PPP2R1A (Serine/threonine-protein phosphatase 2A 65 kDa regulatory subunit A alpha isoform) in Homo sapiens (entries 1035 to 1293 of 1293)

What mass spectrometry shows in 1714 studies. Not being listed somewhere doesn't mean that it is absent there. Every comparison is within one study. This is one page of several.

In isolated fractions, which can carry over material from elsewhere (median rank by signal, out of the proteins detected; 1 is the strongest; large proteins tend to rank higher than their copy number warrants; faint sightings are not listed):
• red blood cells, membranes	#200 of 1100 (1 study)
• brain, extracellular matrix	#210 of 1200 (1 study)
• HT-29 cells, extracellular vesicles	#290 of 2300 (1 study)
• H1703 cells, culture medium	#200 of 1100 (1 study)
• U937 cells, culture medium	#280 of 2100 (1 study)
• iPSC-derived astrocytes, culture medium	#340 of 3100 (1 study)
• cerebral cortex, synaptosomes	#180 of 840 (1 study)
• LS1034 cells, culture medium	#460 of 5700 (1 study)
• KM12L4a cells, culture medium	#320 of 2700 (1 study)
• kidney organoids, extracellular matrix	#360 of 3500 (1 study)
• MDA-MB-231 cells, extracellular vesicles	#250 of 1600 (4 studies, 96 to 320)
• MHCC97L cells, culture medium	#200 of 1100 (1 study)
• foreskin fibroblasts, cytoplasm	#480 of 5900 (1 study)
• brain, extracellular vesicles	#310 of 2400 (2 studies, 210 to 410)
• cardiac progenitor cells, extracellular vesicles	#200 of 1100 (1 study)
• SW480 cells, extracellular vesicles	#250 of 1600 (2 studies, 220 to 290)
• appendix, lysosome-enriched fraction	#290 of 2100 (1 study)
• pancreatic cancer cell lines, culture medium	#340 of 2900 (2 studies, 280 to 400)
• HF-TERT fibroblasts, cell surface (Homo sapiens with human cytomegalovirus)	#260 of 1700 (1 study)
• colorectal cancer cell lines, culture medium	#400 of 4100 (1 study)
• MDS-L cells, nucleus	#310 of 2400 (1 study)
• skin, cellular extract	#250 of 1500 (1 study)
• fibroblasts, culture medium	#270 of 1700 (1 study)
• frontal cortex, sarkosyl-insoluble fraction	#250 of 1400 (2 studies, 100 to 390)
• myotubes, culture medium	#330 of 2500 (1 study)
• cancer-associated fibroblasts, culture medium	#430 of 4100 (1 study)
• breast cancer cell lines, culture medium	#260 of 1500 (1 study)
• MT-2 cells, culture medium (Homo sapiens with human T-lymphotropic virus 1)	#190 of 830 (1 study)
• AGS cells, extracellular vesicles (Homo sapiens with Helicobacter pylori)	#270 of 1600 (1 study)
• SH-SY5Y cells, plasma membrane	#460 of 4600 (1 study)
• glioblastoma cells, culture medium	#330 of 2300 (2 studies, 290 to 360)
• frontal cortex, aggregate-depleted supernatant	#270 of 1500 (1 study)
• NGP cells, plasma membrane	#500 of 5500 (1 study)
• pancreatic cancer cell lines, cell surface	#410 of 3600 (1 study)
• brain, total lysate	#220 of 1100 (1 study)
• retina, extracellular vesicles	#250 of 1300 (1 study)
• LoVo cells, culture medium	#320 of 2100 (1 study)
• HEK293 cells, mitochondria	#390 of 3100 (6 studies, 250 to 1300)
• HepaRG cells, culture medium	#180 of 640 (1 study)
• HCT116 cells, extracellular vesicles	#300 of 1800 (1 study)
• prefrontal cortex, large extracellular vesicles	#230 of 1100 (1 study)
• BEAS-2B cells, nucleus	#420 of 3600 (1 study)
• SH-SY5Y cells, mitochondria	#380 of 3000 (1 study)
• HEK293 cells, nucleoplasm	#430 of 3700 (2 studies, 250 to 620)
• COLO 205 cells, extracellular vesicles	#330 of 2100 (1 study)
• retinal pigment epithelium, mitochondria-enriched fraction	#460 of 4100 (1 study)
• brain microvascular endothelial cells, extracellular vesicles	#280 of 1500 (3 studies, 200 to 300)
• glioblastoma cells, mitochondria-associated membranes	#620 of 7500 (1 study)
• NLF cells, plasma membrane	#480 of 4300 (1 study)
• pancreatic ductal adenocarcinoma cells, secretome	#400 of 3100 (1 study)
• PANC-1 cells, extracellular vesicles	#370 of 2500 (1 study)
• HS-5 cells, culture medium	#320 of 1900 (1 study)
• K562 cells, lysosomal insoluble fraction	#440 of 3600 (1 study)
• H1299 cells, extracellular vesicles	#190 of 640 (1 study)
• PC-3 cells, membranes	#510 of 4600 (1 study)
• MDA-MB-468 cells, culture medium	#370 of 2400 (1 study)
• WI-26 fibroblasts, culture medium	#340 of 2000 (1 study)
• trophectoderm stem cells, nanovesicles	#350 of 2100 (1 study)
• nasal epithelial cells, mucus	#490 of 4000 (1 study)
• MCF-7 cells, extracellular vesicles	#360 of 2100 (3 studies, 210 to 410)
• HBEC34-KT cells, culture medium	#560 of 5000 (1 study)
• PC-3 cells, extracellular vesicles	#480 of 3600 (1 study)
• IMR-5 cells, plasma membrane	#540 of 4500 (1 study)
• OVCAR-8 cells, cell surface	#290 of 1300 (1 study)
• HCT116 cells, culture medium	#400 of 2400 (2 studies, 350 to 460)
• Huh7 cells, cytoplasm	#620 of 5700 (1 study)
• AGS cells, extracellular vesicles	#310 of 1400 (1 study)
• Jurkat cells, SMA-resistant membranes	#320 of 1500 (1 study)
• placental mesenchymal stromal cells, extracellular vesicles	#240 of 880 (1 study)
• MCF7 cells, membrane and organelle fraction	#350 of 1800 (1 study)
• substantia nigra, synaptosomes	#270 of 1100 (1 study)
• fibroblasts, organelles (Homo sapiens with Murine respirovirus)	#700 of 6700 (1 study)
• SH-SY5Y cells, extracellular neuromelanin-like granules	#370 of 1900 (1 study)
• bronchial epithelial cells, mucus	#540 of 4000 (1 study)
• metastatic melanoma tissue, extracellular vesicles	#660 of 6000 (1 study)
• Caco-2 cells, extracellular vesicles	#350 of 1700 (1 study)
• SHEP21N cells, membranes	#490 of 3200 (1 study)
• induced pluripotent stem cells, culture medium	#340 of 1600 (1 study)
• breast cancer bone metastatic cells, Dact1 condensates	#280 of 1100 (1 study)
• keratinocytes, integrin adhesion complexes	#330 of 1500 (1 study)
• L363 cells, cell surface	#470 of 3000 (1 study)
• iPSC-derived cardiac fibroblast matrix, decellularized extracellular matrix	#660 of 5700 (1 study)
• H2228 cells, culture medium	#320 of 1300 (1 study)
• lung, soluble fraction	#420 of 2300 (1 study)
• THP-1 macrophages, lipid droplets	#350 of 1600 (1 study)
• Man-13 embryonic stem cells, culture medium	#420 of 2300 (1 study)
• aorta, whole extract	#310 of 1200 (1 study)
• fibroblasts, organelles	#730 of 6700 (1 study)
• CD4+ T cells, extracellular vesicles	#280 of 1000 (1 study)
• NCCIT cells, membranes	#520 of 3400 (1 study)
• PNT2 cells, membranes	#500 of 3000 (1 study)
• rhabdomyosarcoma cells, membranes	#600 of 4500 (1 study)
• RL95-2 cells, extracellular vesicles	#350 of 1400 (1 study)
• platelets, secretome	#400 of 1900 (1 study)
• HEK293T cells, extracellular vesicles	#440 of 2300 (4 studies, 300 to 480)
• blood serum, depleted of abundant proteins	#320 of 1200 (1 study)
• NCI-H358 tumoroids, extracellular matrix extract	#460 of 2500 (1 study)
• KBM-7 cells, chromatin	#530 of 3200 (1 study)
• fibroblasts, nucleus (Homo sapiens with Murine respirovirus)	#760 of 6600 (1 study)
• HT-29 cells, culture medium	#440 of 2200 (1 study)
• fibroblasts, nucleus	#770 of 6600 (1 study)
• U2OS cells, nucleus	#520 of 3100 (1 study)
• U2OS cells, mitochondrial membranes	#570 of 3600 (1 study)
• brain, sarkosyl-insoluble fraction	#480 of 2500 (1 study)
• Caco-2 cells, membranes	#500 of 2600 (1 study)
• AC16 cells, extracellular vesicles	#440 of 2000 (1 study)
• HCC4018 cells, culture medium	#370 of 1500 (1 study)
• HepG2 cells, culture medium	#330 of 1100 (1 study)
• HCT116 cells, mitochondria	#510 of 2700 (1 study)
• A431 cells, culture medium	#330 of 1100 (1 study)
• dental pulp stem cells, culture medium	#470 of 2300 (1 study)
• HEK293F cells, nucleus	#700 of 5100 (1 study)
• HD-MB03 cells, nucleus	#460 of 2200 (1 study)
• MDA-MB-231 cells, membranes	#650 of 4300 (1 study)
• HEK293 cells, Sarkosyl-soluble fraction	#580 of 3300 (1 study)
• urine, extracellular vesicles	#410 of 1700 (1 study)
• BxPC-3 cells, culture medium	#500 of 2600 (1 study)
• COLO 205 cells, culture medium	#470 of 2200 (1 study)
• plasma cells, cell surface	#600 of 3500 (1 study)
• AMO-1 cells, cell surface	#530 of 2700 (2 studies, 400 to 660)
• virions (Zaire ebolavirus with Homo sapiens)	#590 of 3300 (1 study)
• ascites, extracellular vesicles	#500 of 2400 (2 studies, 490 to 500)
• PLB-985 cells, extracellular vesicles	#400 of 1500 (1 study)
• SK-N-AS cells, plasma membrane	#680 of 4400 (1 study)
• cerebral organoids, extracellular vesicles	#370 of 1300 (1 study)
• Caco-2 cells, culture medium	#480 of 2100 (2 studies, 460 to 500)
• apoptotic bodies, extracellular vesicles	#500 of 2200 (1 study)
• HAP1 cells, nucleus	#520 of 2400 (1 study)
• blood plasma, depleted of abundant proteins	#500 of 2200 (3 studies, 280 to 780)
• bronchoalveolar lavage fluid, depleted of abundant proteins	#440 of 1700 (1 study)
• retina, lysis buffer extract	#710 of 4400 (1 study)
• PLB-985 cells, extracellular vesicles (Homo sapiens with Aspergillus fumigatus)	#420 of 1500 (1 study)
• SW480 cells, culture medium	#660 of 3700 (2 studies, 340 to 970)
• hippocampus, RIPA buffer extract	#700 of 4200 (1 study)
• HEK293 cells, chromatin	#730 of 4500 (1 study)
• adipocytes, mitochondria	#500 of 2000 (1 study)
• mesenchymal stromal cells, extracellular vesicles	#530 of 2200 (1 study)
• H1299 cells, nuclear inclusions	#660 of 3300 (1 study)
• T128 cells, cell surface	#600 of 2800 (1 study)
• HEK293T cells, lysosomes	#600 of 2700 (1 study)
• A549 cells, late endosomes (Homo sapiens with Influenza A virus)	#980 of 7200 (1 study)
• amniotic fluid, extracellular vesicles	#740 of 4100 (2 studies, 730 to 750)
• Jurkat cells, nucleus	#510 of 1900 (1 study)
• aorta, heparin cation exchange peak	#510 of 1900 (1 study)
• SUP-B15 cells, cell surface	#570 of 2300 (1 study)
• engineered vascular tissue, ECM-enriched extract (guanidine)	#1100 of 7800 (1 study)
• THP-1 cells, culture medium	#530 of 2000 (1 study)
• HUVEC, extracellular matrix deposit	#500 of 1700 (1 study)
• RPMI 8226 cells, cell surface	#670 of 2900 (2 studies, 440 to 900)
• REH cells, cell surface	#600 of 2300 (1 study)
• U2OS cells, microtubule-enriched residue	#670 of 2800 (1 study)
• SEM cells, cell surface	#620 of 2400 (1 study)
• BEL-1 cells, cell surface	#610 of 2300 (1 study)
• TOM-1 cells, cell surface	#610 of 2300 (1 study)
• MM.1S cells, cell surface	#700 of 2900 (1 study)
• KG-1a cells, SMA-resistant membranes	#660 of 2700 (1 study)
• myoblasts, membranes	#710 of 3000 (1 study)
• A549 cells, early endosomes (Homo sapiens with Influenza A virus)	#1100 of 7400 (1 study)
• liver, RIPA-soluble fraction	#620 of 2200 (1 study)
• Kelly cells, plasma membrane	#760 of 3400 (1 study)
• induced pluripotent stem cells, mitochondria-enriched membranes	#760 of 3300 (1 study)
• umbilical vein endothelial cells, mitochondria	#730 of 2900 (1 study)
• RS4;11 cells, cell surface	#700 of 2600 (1 study)
• DOK cells, migrasomes	#650 of 2300 (1 study)
• SK-BR-3 cells, membranes	#680 of 2500 (1 study)
• HAP1 cells, mitochondria	#730 of 2700 (1 study)
• umbilical vein endothelial cells, mitochondria (Homo sapiens with Acinetobacter baumannii)	#720 of 2600 (1 study)
• BV-173 cells, cell surface	#720 of 2500 (1 study)
• colorectal cancer organoids, culture medium	#870 of 3700 (1 study)
• liver, microsomes	#920 of 3800 (1 study)
• N/TERT keratinocytes, cell surface	#800 of 2800 (1 study)
• foreskin fibroblasts, nucleus	#1000 of 4500 (1 study)
• U2OS cells, mitochondria-enriched membranes	#940 of 3900 (1 study)
• hippocampus, lysis buffer extract	#1000 of 4300 (1 study)
• HEK293F cells, microsomes	#920 of 3500 (1 study)
• fibroblasts, mitochondria-enriched membranes	#880 of 3100 (1 study)
• K562 cells, mitochondria	#900 of 3100 (1 study)
• Huh7 cells, nucleus	#1100 of 4200 (1 study)
• K562 cells, lysosomes	#1100 of 3700 (1 study)
• liver, low-speed pellet	#1100 of 3600 (1 study)

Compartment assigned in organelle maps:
• cytosol	U2OS cells, HFFF2 cells, HEK293 cells, SGBS adipocytes, SGBS preadipocytes, THP-1 cells, iPSC-CMs, CFBE41o- cells, A549 cells
• cytoplasm	MRC-5 cells, fibroblasts, liver

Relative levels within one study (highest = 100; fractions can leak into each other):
• liver sinusoidal endothelial cells 100, hepatic stellate cells 92, Kupffer cells 72, hepatocytes 41
• RS4;11 cells 100, SET-2 cells 87, MM6 cells 85, Mono-Mac-6 cells 81, down to HL-60 cells 45
• COR-L24 cells 100, TT cells 82, KYSE-270 cells 46, SU.86.86 cells 39
• fractions of trophectoderm stem cells: extracellular vesicles 100, whole 91, nanovesicles 26
• HLE cells 100, SNU-387 cells 85, HLF cells 80, PH5CH hepatocytes 75, down to HuH-6 cells 44
• SW1990 cells 100, MIA PaCa-2 cells 91, Panc 10.05 cells 75, AsPC-1 cells 69, down to PANC-1 cells 31
• HLE cells 100, SNU-387 cells 86, HLF cells 80, PH5CH-LTm cells 74, down to Huh-6 cells 44
• PANC-1 cells 100, PANC-1 and stellate cell co-culture 72, pancreatic stellate cells 29
• SK-OV-3 cells 100, JHOC-5 cells 82, IGROV1 cells 79, CaOV3 cells 76, down to NIH:OVCAR-3 cells 43
• red blood cells 100, reticulocytes 91, bone marrow reticulocytes 39
• MDA-MB-231 cells mitochondria 100, T47D cells mitochondria 15, MCF-12F cells mitochondria 2
• fractions of HEK293T cells: whole 100, microsomes 73, REEP5-positive ER membrane vesicles 52
• fractions of aorta: anion exchange early peak 100, anion exchange late peak 64, whole extract 32

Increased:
• SARS-CoV-2 infection (24 h) vs mock, in human Calu-3 cells: 1.6× (n=3)
• day 70 vs day 0 of differentiation, in human cerebral organoids derived from stem cells: 1.4× (n=4)
• day 120 vs day 0 of differentiation, in human cerebral organoids derived from stem cells: 1.4× (n=4)
• cortical organoids (BrainPhys medium) vs undifferentiated iPSCs, in 10-week cortical organoids differentiated from human induced pluripotent stem cells vs human induced pluripotent stem cells (UCLiOO017-A-1 line): 1.5× (n=3)
• leader vs follower subpopulation, in conditioned medium of human H1299 leader subpopulation cells vs conditioned medium of human H1299 follower subpopulation cells: 1.6× (n=4)
• V8 protease (24 h) vs vehicle control, in culture medium of human HaCaT keratinocytes: 1.8× (n=5)
• GTPBP8 knockout vs wild type, in mitochondria isolated from human HEK293 cells: 1.8× (n=3)
• MG132 vs DMSO in cysteine-free medium, in human HEK293T cells: 2× (n=4)
• 14 days on 3D PDMS scaffolds vs day 0, in CD34-positive hematopoietic stem cells from mobilized peripheral blood of healthy donors, expanded in vitro: 1.6× (n=4)
• 25 µM mitragynine (24 h) vs DMSO vehicle, in human HT-29 colorectal adenocarcinoma cells: 1.9× (n=5)
• 50 µM mitragynine (24 h) vs DMSO vehicle, in human HT-29 colorectal adenocarcinoma cells: 2× (n=5)
• day 40 neurons vs undifferentiated iPSCs, in human iPSC-derived NGN2-induced glial-free excitatory neurons (igNeurons) differentiated from iPSCs: 1.7× (n=3)
• day 14 of neuronal differentiation vs undifferentiated iPSCs, in human KOLF2.1J iPSCs differentiated into neurons in culture: 1.7× (n=5)
• day 21 of neuronal differentiation vs undifferentiated iPSCs, in human KOLF2.1J iPSCs differentiated into neurons in culture: 1.8× (n=5)
• apical-out suspension culture vs Matrigel culture, both in differentiation medium for 6 days, in human jejunal enteroids derived from adult stem cells: 1.7× (n=4)
• ATP6V1E1 knockdown vs non-targeting control, in lysosomes isolated by Lyso-IP from human K562 CRISPRi cells (total lysosomal extract): 1.6× (n=3)
• diabetic kidney disease vs non-diseased kidney, in formalin-fixed paraffin-embedded kidney explant tissue from humans: 1.8× (n=5)
• day 15 of differentiation vs day 0, wild type, in human LUHMES cells differentiated towards neurons in culture: 1.6× (n=3)
• PMA (96 h) vs untreated, in human MO3.13 oligodendroglial cell line: 1.6× (n=3)
• retinoic acid (7 days) vs vehicle, in human SH-SY5Y neuroblastoma cells: 1.8× (n=3)
• 7 days after wounding vs 1 day after wounding, in full-thickness skin biopsies from leg wounds of healthy older adults: 1.3× (n=14)
• periprosthetic joint infection vs non-infectious arthroplasty failure, in sonicate fluid from arthroplasty components removed at revision surgery from people: 1.7× (n=24)
• H2O2 (20 min) vs untreated, in chromatin fraction of human U2OS cells: 1.9× (n=4)
• H2O2 (60 min) vs untreated, in chromatin fraction of human U2OS cells: 2.1× (n=4)

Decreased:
• 3D culture vs 2D adherent culture, control shGFP cells, in human A673 Ewing sarcoma cells: 1.4× (n=3)
• Alzheimer's disease vs age-matched controls, in angular gyrus of human brain, sarkosyl-insoluble fraction: 1.7× (n=44)
• bone marrow (immature) reticulocytes vs circulating reticulocytes, in human bone marrow reticulocytes vs human circulating reticulocytes isolated from peripheral blood: 2.4× (n=4)
• Barrett's esophagus vs normal esophagus, in esophageal biopsies from humans: 1.5× (n=5)
• cerebral amyloid angiopathy vs non-demented controls (Braak 0-3), in frontal cortex tissue homogenates from human donors: 1.6× (n=5)
• day 4 vs day 0 of neuronal differentiation, in H9 human embryonic stem cells differentiating into induced neurons by NGN2 induction: 1.3× (n=2)
• day 6 vs day 0 of neuronal differentiation, in H9 human embryonic stem cells differentiating into induced neurons by NGN2 induction: 1.4× (n=2)
• day 7 of differentiation vs day 0 iPSCs, in human Ff-I01 iPSCs differentiated into hepatocyte-like cells in 2D culture: 2× (n=3)
• day 9 of differentiation vs day 0 iPSCs, in human Ff-I01 iPSCs differentiated into hepatocyte-like cells in 2D culture: 1.8× (n=3)
• day 11 of differentiation vs day 0 iPSCs, in human Ff-I01 iPSCs differentiated into hepatocyte-like cells in 2D culture: 2.2× (n=3)
• day 13 of differentiation vs day 0 iPSCs, in human Ff-I01 iPSCs differentiated into hepatocyte-like cells in 2D culture: 2.3× (n=3); this study has 2 more such comparisons
• differentiation day 4 (96 h) vs proliferating myoblasts (day -1), in immortalized human KM155C25 skeletal muscle satellite cells: 1.3× (n=3)
• fibrotic uninvolved airways vs non-fibrotic control airways, in airway cells laser-microdissected from human lung tissue sections: 1.5× (n=6)
• formalin-fixed paraffin-embedded vs fresh frozen preservation, in WHO grade I meningioma tumour tissue from patients: 1.7× (n=8)

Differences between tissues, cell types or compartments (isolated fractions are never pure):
• anion exchange late peak vs protein extract, in guanidine-HCl extracts of thoracic aortic aneurysm tissue from patients: 2× higher (n=3)
• anion exchange early peak vs protein extract, in guanidine-HCl extracts of thoracic aortic aneurysm tissue from patients: 3.1× higher (n=3)
• EV-rich SEC fraction vs bulk protein SEC fraction, in Homo sapiens ascites: 25× higher (n=12)
• density fraction 4 (endo-lysosomal-enriched EVs) vs fraction 1 (plasma membrane-enriched EVs), in extracellular vesicles isolated by density gradient from postmortem brain tissue of individuals with Alzheimer's disease: 1.9× higher (n=8)
• density fraction 8 vs fraction 1, in extracellular vesicles isolated by density gradient from postmortem brain tissue of individuals with Alzheimer's disease: 2× higher (n=5)
• nucleus vs cytosol, resting cells, in Homo sapiens CD4+ T cells: 1.8× lower (n=3)
• membrane/organelle fraction vs cytosol, resting cells, in Homo sapiens CD4+ T cells: 2.4× lower (n=3)
• nucleus vs cytoplasm in mock-infected cells, in Homo sapiens cultured cells: 1.7× lower (n=4)
• supermeres vs extracellular vesicle pellet, 3D culture, in conditioned medium of human DiFi colorectal cancer cells: 2.3× lower (n=3)
• heavy EVs vs small EVs, in conditioned medium of human DiFi colorectal cancer cells grown in a 3D hollow-fiber bioreactor: quantified only in Small EVs (n=4)
• non-vesicular fraction vs small EVs, in conditioned medium of human DiFi colorectal cancer cells grown in a 3D hollow-fiber bioreactor: quantified only in Small EVs (n=4)
• nuclear vs cytoplasmic fraction, mock-infected, in Homo sapiens foreskin fibroblasts: 1.8× lower (n=3)
• HBMEC/ciB vs hCMEC/D3 plasma membrane, in Homo sapiens plasma membrane: 1.9× higher (n=3)
• nuclear fraction vs cytoplasmic fraction, in Homo sapiens HEK293F cells: 2.9× lower (n=4)
• microsomes vs cell lysate, in human HEK293T cells expressing cleavable epitope-tagged REEP5: 1.4× lower (n=3)
• hepatic stellate cells vs hepatocytes, in Homo sapiens: 2.4× higher (n=3)
• neurites vs somata, wild-type ZNF804A, in Homo sapiens iPSC-derived cortical neurons: 2.7× higher (n=5)
• KURAMOCHI vs NIHOVCAR3 cells, in Homo sapiens: 1.7× higher (n=6)
• liver sinusoidal endothelial cells vs hepatocytes, in Homo sapiens: 2.5× higher (n=3)
• extracellular vesicle fraction vs soluble factor fraction, in serum-free conditioned medium of human MRC5 lung fibroblasts: 2.9× lower (n=5)
• nucleus vs cytosol, in human neural stem cells: 1.7× lower (n=4)
• large EVs vs small EVs, both from non-demented controls, in Homo sapiens prefrontal cortex: 2.9× higher (n=3, technical repeats)
• tumor cell compartment vs stroma compartment, primary tumor, in Homo sapiens: 2.5× higher (n=12)
• purified myelin vs white matter homogenate, in Homo sapiens white matter: 3.1× lower (n=2)

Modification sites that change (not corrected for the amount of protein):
• K107 acetylation (P30153): HDAC3 knockout with catalytically inactive HDAC3 vs wild type, in human HAP1 cells: 1.4× lower (n=3)
• K272 ubiquitylation (GlyGly on lysine) (P30153): atrial fibrillation vs sinus rhythm, in left atrial appendage tissue of patients undergoing cardiac valve surgery: 1.5× lower (n=3)